# Schizosaccharomyces pombe are1 (Probable sterol O-acyltransferase 1) [Q10269]

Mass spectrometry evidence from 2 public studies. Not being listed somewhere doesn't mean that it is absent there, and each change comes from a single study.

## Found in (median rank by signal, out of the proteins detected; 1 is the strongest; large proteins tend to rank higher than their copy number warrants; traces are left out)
* cultured cells	rank 2200 of 3600 (1 study)

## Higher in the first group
* Schizosaccharomyces pombe whole-cell lysates | phosphate-free medium for 12 h vs before starvation | 1.3×
* Schizosaccharomyces pombe whole-cell lysates | phosphate-free medium for 24 h vs before starvation | 1.4×